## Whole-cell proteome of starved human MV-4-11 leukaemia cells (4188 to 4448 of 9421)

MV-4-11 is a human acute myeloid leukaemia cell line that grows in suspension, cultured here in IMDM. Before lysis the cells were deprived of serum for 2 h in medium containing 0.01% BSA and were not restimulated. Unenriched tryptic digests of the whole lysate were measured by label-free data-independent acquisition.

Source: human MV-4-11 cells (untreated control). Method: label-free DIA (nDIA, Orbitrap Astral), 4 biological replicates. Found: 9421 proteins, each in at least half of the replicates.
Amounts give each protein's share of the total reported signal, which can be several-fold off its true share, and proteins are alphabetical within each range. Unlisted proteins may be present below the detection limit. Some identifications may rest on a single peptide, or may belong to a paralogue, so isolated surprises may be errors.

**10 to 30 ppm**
gene_name,name
ACBD6,Acyl-CoA-binding domain-containing protein 6
ACOX3,Peroxisomal acyl-coenzyme A oxidase 3
AGAP3,"Arf-GAP with GTPase, ANK repeat and PH domain-containing protein 3"
ALG8,"Dolichyl pyrophosphate Glc1Man9GlcNAc2 alpha-1,3-glucosyltransferase"
ANKRD44,Serine/threonine-protein phosphatase 6 regulatory ankyrin repeat subunit B
ANPEP,Aminopeptidase N
AP3S2,AP-3 complex subunit sigma-2
APOBEC3C,DNA dC->dU-editing enzyme APOBEC-3C
ARFGAP3,ADP-ribosylation factor GTPase-activating protein 3
ARHGAP26,Rho GTPase-activating protein 26
ARHGEF40,Rho guanine nucleotide exchange factor 40
ARL2BP,ADP-ribosylation factor-like protein 2-binding protein
ARRDC1,Arrestin domain-containing protein 1
ATG101,Autophagy-related protein 101
ATPAF2,ATP synthase mitochondrial F1 complex assembly factor 2
ATRX,Transcriptional regulator ATRX
ATXN2,Ataxin-2
AVEN,Cell death regulator Aven
B4GALT1,"Beta-1,4-galactosyltransferase 1"
B4GALT7,"Beta-1,4-galactosyltransferase 7"
BRD7,Bromodomain-containing protein 7
C1orf122,Uncharacterized protein C1orf122
CAB39L,Calcium-binding protein 39-like
CAMK1D,Calcium/calmodulin-dependent protein kinase type 1D
CASK,Peripheral plasma membrane protein CASK
CCNA2,Cyclin-A2
CCNH,Cyclin-H
CCNT1,Cyclin-T1
CD276,CD276 antigen
CDK4,Cyclin-dependent kinase 4
CEBPA,CCAAT/enhancer-binding protein alpha
CERT1,Ceramide transfer protein
CETN2,Centrin-2
CHD7,Chromodomain-helicase-DNA-binding protein 7
CIT,Citron Rho-interacting kinase
COG2,Conserved oligomeric Golgi complex subunit 2
COG5,Conserved oligomeric Golgi complex subunit 5
COMMD1,COMM domain-containing protein 1
CSTA,Cystatin-A
CTNND1,Catenin delta-1
CUL7,Cullin-7
CYP20A1,Cytochrome P450 20A1
D2HGDH,"D-2-hydroxyglutarate dehydrogenase, mitochondrial"
DGKZ,Diacylglycerol kinase zeta
DGLUCY,"D-glutamate cyclase, mitochondrial"
DHTKD1,2-oxoadipate dehydrogenase complex component E1
DIS3L2,DIS3-like exonuclease 2
DLGAP5,Disks large-associated protein 5
DMAC2,Distal membrane-arm assembly complex protein 2
DNAJC21,DnaJ homolog subfamily C member 21
DPCD,Protein DPCD
DPH1,2-(3-amino-3-carboxypropyl)histidine synthase subunit 1
DTNBP1,Dysbindin
EHMT1,Histone-lysine N-methyltransferase EHMT1
EIF1AX,"Eukaryotic translation initiation factor 1A, X-chromosomal"
ELOA,Elongin-A
ELOVL5,Very long chain fatty acid elongase 5
ELP5,Elongator complex protein 5
EPB41L2,Band 4.1-like protein 2
ERLEC1,Endoplasmic reticulum lectin 1
EYA3,Protein phosphatase EYA3
FAM120B,Constitutive coactivator of peroxisome proliferator-activated receptor gamma
FAM210A,Protein FAM210A
FAM98C,Protein FAM98C
FBXL18,F-box/LRR-repeat protein 18
FBXO3,F-box only protein 3
FERMT1,Fermitin family homolog 1
FKBP9,Peptidyl-prolyl cis-trans isomerase FKBP9
FLI1,Friend leukemia integration 1 transcription factor
FNBP4,Formin-binding protein 4
FOXJ3,Forkhead box protein J3
G6PC3,Glucose-6-phosphatase 3
GEMIN8,Gem-associated protein 8
GFI1,Zinc finger protein Gfi-1
GFM2,"Ribosome-releasing factor 2, mitochondrial"
GIMAP1,GTPase IMAP family member 1
GLIPR2,Golgi-associated plant pathogenesis-related protein 1
GNPAT,Dihydroxyacetone phosphate acyltransferase
GOLGA8M,Golgin subfamily A member 8M
GOLGB1,Golgin subfamily B member 1
GOLM2,Protein GOLM2
GPAT4,Glycerol-3-phosphate acyltransferase 4
GRN,Progranulin
GTPBP10,GTP-binding protein 10
GTPBP6,Putative GTP-binding protein 6
HAUS4,HAUS augmin-like complex subunit 4
HAUS6,HAUS augmin-like complex subunit 6
HDAC3,Histone deacetylase 3
HEXIM1,Protein HEXIM1
HNMT,Histamine N-methyltransferase
HPD,4-hydroxyphenylpyruvate dioxygenase
HPS6,BLOC-2 complex member HPS6
IGFLR1,IGF-like family receptor 1
IKBKG,NF-kappa-B essential modulator
IMPACT,Protein IMPACT
INTS14,Integrator complex subunit 14
INTS8,Integrator complex subunit 8
IRAK1,Interleukin-1 receptor-associated kinase 1
IRF5,Interferon regulatory factor 5
ISCU,Iron-sulfur cluster assembly enzyme ISCU
ITPR3,"Inositol 1,4,5-trisphosphate-gated calcium channel ITPR3"
ITSN2,Intersectin-2
IVNS1ABP,Influenza virus NS1A-binding protein
KDM4B,Lysine-specific demethylase 4B
KIFBP,KIF-binding protein
KIN,DNA/RNA-binding protein KIN17
KNOP1,Lysine-rich nucleolar protein 1
KRAS,GTPase KRas
KRI1,Protein KRI1 homolog
LIN7A,Protein lin-7 homolog A
LMBRD1,Lysosomal cobalamin transport escort protein LMBD1
LRRC58,Leucine-rich repeat-containing protein 58
MADD,MAP kinase-activating death domain protein
MAPK4,Mitogen-activated protein kinase 4
MAPK8IP3,C-Jun-amino-terminal kinase-interacting protein 3
MCM3AP,Germinal-center associated nuclear protein
MED11,Mediator of RNA polymerase II transcription subunit 11
MED30,Mediator of RNA polymerase II transcription subunit 30
MGAT1,"Alpha-1,3-mannosyl-glycoprotein 2-beta-N-acetylglucosaminyltransferase"
MGMT,Methylated-DNA--protein-cysteine methyltransferase
MKRN2,E3 ubiquitin-protein ligase makorin-2
MLKL,Mixed lineage kinase domain-like protein
MOSPD2,Motile sperm domain-containing protein 2
MPHOSPH6,M-phase phosphoprotein 6
MRPL54,Large ribosomal subunit protein mL54
MRPS11,Small ribosomal subunit protein uS11m
MSH3,DNA mismatch repair protein Msh3
MTHFS,5-formyltetrahydrofolate cyclo-ligase
MTO1,"5-taurinomethyluridine-[tRNA] synthase subunit MTO1, mitochondrial"
MYO1E,Unconventional myosin-Ie
MYOF,Myoferlin
MZT2B,Mitotic-spindle organizing protein 2B
NAA80,N-alpha-acetyltransferase 80
NABP1,SOSS complex subunit B2
NAV3,Neuron navigator 3
NBEAL2,Neurobeachin-like protein 2
NCAPD3,Condensin-2 complex subunit D3
NCAPG2,Condensin-2 complex subunit G2
NDUFV3,"NADH dehydrogenase [ubiquinone] flavoprotein 3, mitochondrial"
NLRX1,NLR family member X1
NME2P1,Putative nucleoside diphosphate kinase
NMNAT1,Nicotinamide/nicotinic acid mononucleotide adenylyltransferase 1
NSD3,Histone-lysine N-methyltransferase NSD3
NUDT4,Diphosphoinositol polyphosphate phosphohydrolase 2
NUP42,Nucleoporin NUP42
NUSAP1,Nucleolar and spindle-associated protein 1
OCRL,Inositol polyphosphate 5-phosphatase OCRL
OPLAH,5-oxoprolinase
ORC3,Origin recognition complex subunit 3
OTULIN,Ubiquitin thioesterase otulin
PALD1,Paladin
PARG,Poly(ADP-ribose) glycohydrolase
PCNX4,Pecanex-like protein 4
PHF8,Histone lysine demethylase PHF8
PMS2,Mismatch repair endonuclease PMS2
PNISR,Arginine/serine-rich protein PNISR
POLR2M,DNA-directed RNA polymerase II subunit GRINL1A
PON2,Serum paraoxonase/arylesterase 2
PPCDC,Phosphopantothenoylcysteine decarboxylase
PPIP5K1,Inositol hexakisphosphate and diphosphoinositol-pentakisphosphate kinase 1
PPOX,Protoporphyrinogen oxidase
PRAG1,Inactive tyrosine-protein kinase PRAG1
PRCC,Proline-rich protein PRCC
PREX1,"Phosphatidylinositol 3,4,5-trisphosphate-dependent Rac exchanger 1 protein"
PTDSS2,Phosphatidylserine synthase 2
PTGS1,Prostaglandin G/H synthase 1
PTP4A2,Protein tyrosine phosphatase type IVA 2
PTPRA,Receptor-type tyrosine-protein phosphatase alpha
PTPRJ,Receptor-type tyrosine-protein phosphatase eta
PXMP4,Peroxisomal membrane protein 4
RAB33A,Ras-related protein Rab-33A
RAB33B,Ras-related protein Rab-33B
RAI1,Retinoic acid-induced protein 1
RARS2,"Probable arginine--tRNA ligase, mitochondrial"
RASSF5,Ras association domain-containing protein 5
RBBP6,E3 ubiquitin-protein ligase RBBP6
RBM7,RNA-binding protein 7
RCC1L,RCC1-like G exchanging factor-like protein
REEP4,Receptor expression-enhancing protein 4
REXO4,RNA exonuclease 4
RFLNB,Refilin-B
RIMOC1,RAB7A-interacting MON1-CCZ1 complex subunit 1
RIOK2,Serine/threonine-protein kinase RIO2
RMC1,Regulator of MON1-CCZ1 complex
RNF123,E3 ubiquitin-protein ligase RNF123
RNF185,E3 ubiquitin-protein ligase RNF185
RNGTT,mRNA-capping enzyme
RREB1,Ras-responsive element-binding protein 1
RSF1,Remodeling and spacing factor 1
RSRC1,Serine/Arginine-related protein 53
S100A8,Protein S100-A8
SCAF8,SR-related and CTD-associated factor 8
SCML2,Sex comb on midleg-like protein 2
SELENOT,Thioredoxin reductase-like selenoprotein T
SENP3,Sentrin-specific protease 3
SEPTIN8,Septin-8
SETX,Probable helicase senataxin
SFXN4,Sideroflexin-4
SIRT6,NAD-dependent protein deacylase sirtuin-6
SLC12A4,Solute carrier family 12 member 4
SLC12A9,Solute carrier family 12 member 9
SLC27A3,Long-chain fatty acid transport protein 3
SLC7A6,Y+L amino acid transporter 2
SLF1,SMC5-SMC6 complex localization factor protein 1
SLU7,Pre-mRNA-splicing factor SLU7
SMARCAD1,SWI/SNF-related matrix-associated actin-dependent regulator of chromatin subfamily A containing DEAD/H box 1
SMG1,Serine/threonine-protein kinase SMG1
SMIM20,Small integral membrane protein 20
SNX20,Sorting nexin-20
SNX30,Sorting nexin-30
SPAG5,Sperm-associated antigen 5
SPEN,Msx2-interacting protein
SPINT1,Kunitz-type protease inhibitor 1
SRBD1,S1 RNA-binding domain-containing protein 1
STAM,Signal transducing adapter molecule 1
STRBP,Spermatid perinuclear RNA-binding protein
STX16,Syntaxin-16
SUGP1,SURP and G-patch domain-containing protein 1
SYNGR1,Synaptogyrin-1
TBC1D22A,TBC1 domain family member 22A
TFDP1,Transcription factor Dp-1
THOC7,THO complex subunit 7
TIMELESS,Protein timeless homolog
TIMM21,Mitochondrial import inner membrane translocase subunit Tim21
TIMM22,Mitochondrial import inner membrane translocase subunit Tim22
TLR2,Toll-like receptor 2
TMBIM6,Bax inhibitor 1
TMEM209,Transmembrane protein 209
TMEM233,Transmembrane protein 233
TMEM65,Transmembrane protein 65
TMT1B,Thiol S-methyltransferase TMT1B
TOR1B,Torsin-1B
TOR4A,Torsin-4A
TP53I3,Quinone oxidoreductase PIG3
TRADD,Tumor necrosis factor receptor type 1-associated DEATH domain protein
TRAPPC11,Trafficking protein particle complex subunit 11
TRIM24,Transcription intermediary factor 1-alpha
TRIM26,Tripartite motif-containing protein 26
TRIM65,E3 ubiquitin-protein ligase TRIM65
TRIP4,Activating signal cointegrator 1
TRPC5,Short transient receptor potential channel 5
TRPV2,Transient receptor potential cation channel subfamily V member 2
TXLNG,Gamma-taxilin
UBE2E1,Ubiquitin-conjugating enzyme E2 E1
UBIAD1,UbiA prenyltransferase domain-containing protein 1
VEZF1,Vascular endothelial zinc finger 1
VRK3,Serine/threonine-protein kinase VRK3
VWA8,von Willebrand factor A domain-containing protein 8
WASH6P,WAS protein family homolog 6
WDR41,WD repeat-containing protein 41
WWP1,NEDD4-like E3 ubiquitin-protein ligase WWP1
YEATS2,YEATS domain-containing protein 2
YRDC,Threonylcarbamoyl-AMP synthase
ZBTB33,Transcriptional regulator Kaiso
ZC3H18,Zinc finger CCCH domain-containing protein 18
ZDHHC13,Palmitoyltransferase ZDHHC13
ZDHHC3,Palmitoyltransferase ZDHHC3
ZFP91,E3 ubiquitin-protein ligase ZFP91
ZFPL1,Zinc finger protein-like 1
ZMYM2,Zinc finger MYM-type protein 2
ZMYM3,Zinc finger MYM-type protein 3